# Homo sapiens HSPE1-MOB4 10 kDa heat shock protein, mitochondrial

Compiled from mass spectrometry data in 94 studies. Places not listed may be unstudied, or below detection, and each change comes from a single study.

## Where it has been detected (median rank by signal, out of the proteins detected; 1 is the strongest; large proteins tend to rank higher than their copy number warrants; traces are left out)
- Ewing sarcoma cells | #87 of 7300 (1 study)
- SEM cells | #120 of 8100 (1 study)
- Kasumi-1 cells | #90 of 4200 (1 study)
- cancer cell lines | #140 of 7300 (1 study)
- iPSC-derived cardiac cells | #160 of 6800 (1 study)
- GAMG cells | #210 of 7400 (1 study)
- SKOV3-IP1 cells | #200 of 6300 (1 study)
- KCNR cells | #230 of 8700 (1 study)
- ACH-3P cells | #140 of 2600 (1 study)
- SK-N-BE(2) cells | #230 of 6000 (1 study)
- Mast97 cells | #280 of 8700 (1 study)
- MAST109 cells | #300 of 8700 (1 study)
- HBEC3-KT cells | #230 of 4600 (1 study)
- iPSC-derived retinal pigment epithelium | #300 of 7600 (1 study)
- enteroids | #280 of 6300 (1 study)
- HUVEC-CS cells | #300 of 5900 (1 study)
- hepatic stellate cells | #340 of 6400 (1 study)
- liver sinusoidal endothelial cells | #350 of 6800 (1 study)
- pancreatic islets | #280 of 4100 (2 studies, 180 to 380)
- peripheral blood leukocytes | #310 of 4100 (1 study)
- K029A cells | #430 of 6600 (1 study)
- 2102Ep cells | #360 of 3200 (1 study)
- retina | #300 of 2100 (1 study)
- intestinal epithelial cell monolayers | #490 of 5500 (1 study)
- kidney tubular epithelial cells | #720 of 9200 (1 study)
- macrophages | #500 of 3900 (1 study)
- pancreatic cancer cell lines | #520 of 3500 (1 study)
- T2 cells | #640 of 4700 (1 study)
- embryoid bodies | #660 of 4700 (1 study)
- acute myeloid leukemia cells | #660 of 4300 (1 study)
- ARPE-19 cells | #940 of 8300 (1 study)
- NCI-H929 cells | #960 of 8500 (1 study)
- HMC3 cells | #960 of 8200 (1 study)
- JJN-3 cells | #990 of 8400 (1 study)
- visceral adipose tissue | #620 of 2500 (1 study)
- coronary artery smooth muscle cells | #780 of 3800 (1 study)
- A375 cells | #1100 of 6100 (4 studies, 180 to 3500)
- NCI-H1568 cells | #1200 of 7200 (1 study)
- A549-hACE2 cells | #1200 of 6700 (1 study)
- A549-hACE2 cells (Homo sapiens with Severe acute respiratory syndrome coronavirus 2) | #1200 of 6700 (1 study)
- foreskin fibroblasts | #880 of 3900 (2 studies, 550 to 1200)
- ERα-CALUX cells | #1400 of 4700 (1 study)
- A375R cells | #1900 of 5600 (1 study)
- monocyte-derived mature dendritic cells | #1600 of 3900 (1 study)
- lung microvascular endothelial cells | #1700 of 4600 (1 study)
- mature monocyte-derived dendritic cells (Homo sapiens with human herpesvirus 1) | #1600 of 3800 (1 study)
- monocyte-derived mature dendritic cells (Homo sapiens with Human alphaherpesvirus 2) | #1600 of 3900 (1 study)
- mature monocyte-derived dendritic cells (Homo sapiens with human herpesvirus 2) | #1700 of 3800 (1 study)
- PSN1 cells | #2500 of 8900 (1 study)
- embryonic stem cells | #1800 of 4200 (2 studies, 300 to 3300)
- monocyte-derived mature dendritic cells (Homo sapiens with Human alphaherpesvirus 1) | #1700 of 3900 (1 study)
- cervical squamous cell carcinoma cells | #2300 of 6300 (1 study)
- TIG-3 cells | #2400 of 6700 (1 study)
- cortical organoids | #2400 of 6100 (1 study)
- left ventricle | #2200 of 5000 (1 study)
- SK-N-SH cells (Homo sapiens with Severe acute respiratory syndrome coronavirus 2) | #2200 of 4600 (1 study)
- MOLM-13 cells | #2000 of 3800 (1 study)
- right atrium | #2400 of 5300 (1 study)
- pluripotent stem cell-derived neurons | #2100 of 4100 (1 study)
- lung tumor | #2000 of 3400 (1 study)
- IMR-32 cells | #1900 of 3200 (1 study)
- BT-20 cells | #2600 of 6000 (2 studies, 2400 to 2800)
- left atrium | #2500 of 5300 (1 study)
- Huh7 cells (Homo sapiens with Severe acute respiratory syndrome coronavirus 2) | #2200 of 4200 (1 study)
- MOLT-4 cells | #2700 of 6100 (1 study)
- H1792 cells | #1900 of 2900 (1 study)
- RD cells | #2500 of 5100 (1 study)
- Caco-2 cells (Homo sapiens with Severe acute respiratory syndrome coronavirus 2) | #2500 of 4900 (1 study)
- SQ20B cells | #2100 of 3200 (1 study)
- HCT116 cells | #2800 of 5900 (8 studies, middle half 410 to 4000)
- JSQ-3 cells | #2100 of 3300 (1 study)
- RH36 cells | #2500 of 4300 (1 study)
- cultured adipocytes | #2900 of 6000 (1 study)
- HEK293T cells | #2500 of 4500 (9 studies, middle half 2000 to 2700)
- premotor cortex | #2300 of 3700 (1 study)
- mature monocyte-derived dendritic cells | #2400 of 3800 (1 study)
- A549-ACE2 cells (Homo sapiens with Severe acute respiratory syndrome coronavirus 2) | #3100 of 6300 (1 study)
- ovarian tumor | #3300 of 7300 (1 study)
- NB4 cells | #2400 of 3800 (1 study)
- H9 embryonic stem cells | #2700 of 4600 (1 study)
- A549 cells (Homo sapiens with Severe acute respiratory syndrome coronavirus 2) | #2700 of 4500 (1 study)
- HK-2 cells (Homo sapiens with Severe acute respiratory syndrome coronavirus 2) | #2700 of 4300 (1 study)
- OE33 cells | #3000 of 5500 (1 study)
- AC16 cells (Homo sapiens with Severe acute respiratory syndrome coronavirus 2) | #2700 of 4400 (1 study)
- Caco-2 cells | #3000 of 5200 (1 study)
- A549-ACE2 cells | #3300 of 6300 (1 study)
- brain microvascular endothelial cells | #3100 of 5300 (1 study)
- U937 cells | #3100 of 4900 (1 study)
- HSMM-C3 cells | #2900 of 4100 (1 study)
- OKF6/TERT1 cells | #2900 of 4100 (1 study)
- Hs 578T cells | #3400 of 5800 (1 study)
- proximal tubular epithelial cells | #4000 of 6400 (1 study)
- induced pluripotent stem cells | #4600 of 8000 (3 studies, 580 to 4600)
- Ramos cells | #4700 of 6800 (1 study)
- RC-K8 cells | #5100 of 7800 (1 study)

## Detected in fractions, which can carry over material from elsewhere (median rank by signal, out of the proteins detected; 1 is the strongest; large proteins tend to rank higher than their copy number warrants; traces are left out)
- Huh7 cells, polysomes | #150 of 1100 (1 study)
- naive pluripotent stem cells, chromatin | #1100 of 5600 (1 study)

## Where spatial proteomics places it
- endoplasmic reticulum | HEK293 cells

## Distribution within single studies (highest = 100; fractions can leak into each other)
- hepatocytes 100, Kupffer cells 33, hepatic stellate cells 19, liver sinusoidal endothelial cells 15

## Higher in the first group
- cortical organoids (IDMA medium) vs undifferentiated iPSCs [10-week cortical organoids differentiated from human induced pluripotent stem cells vs human induced pluripotent stem cells (UCLiOO017-A-1 line)]: 4-fold (n=3)
- cortical organoids (BrainPhys medium) vs undifferentiated iPSCs [10-week cortical organoids differentiated from human induced pluripotent stem cells vs human induced pluripotent stem cells (UCLiOO017-A-1 line)]: 3.3-fold (n=3)
- Zika virus infection vs mock, in empty-vector control cells [human Huh7.5 hepatoma cells transduced with lentivirus]: 1.5-fold (n=4)
- day 60 vs day 5 of maturation, wild type [human iPSC-derived cardiomyocytes]: 2-fold (n=3)
- PMA vs untreated, in SNORD127-inactivated cells [human K562 cells with SNORD127 gene inactivated]: 2.4-fold (n=3)
- PMA vs untreated, in SNORD98-inactivated cells [human K562 cells with SNORD98 gene inactivated]: 1.8-fold (n=4)
- ruxolitinib vs untreated, both in hypoxia (1% O2) [mitochondria isolated from human MCF-7 cells]: 1.6-fold

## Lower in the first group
- day 60 vs day 5 of maturation, cTnC D65A mutant [human iPSC-derived cardiomyocytes]: 3.1-fold (n=3)
- chronic BRAF-inhibitor resistant vs parental, both DMSO-treated [human K029A melanoma cells]: 1.5-fold (n=3)
- PMA vs untreated, in SNORD91A-inactivated cells [human K562 cells with SNORD91A gene inactivated]: 1.6-fold (n=4)
- fragile X syndrome vs control [neurons differentiated from human pluripotent stem cells]: quantified only in Control (n=4)

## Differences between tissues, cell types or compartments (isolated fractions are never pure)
- embryonal carcinoma cells vs foreskin fibroblasts [Homo sapiens]: 1.6-fold higher (n=3)
- nucleus vs cytosol, resting cells [Homo sapiens CD4+ T cells]: 3.5-fold higher (n=3)
- embryonic stem cells vs foreskin fibroblasts [Homo sapiens]: 1.6-fold higher (n=3)
- hepatic stellate cells vs hepatocytes [Homo sapiens]: 5-fold lower (n=3)
- neurites vs somata, wild-type ZNF804A [Homo sapiens iPSC-derived cortical neurons]: 1.7-fold lower (n=5)
- liver sinusoidal endothelial cells vs hepatocytes [Homo sapiens]: 6.5-fold lower (n=3)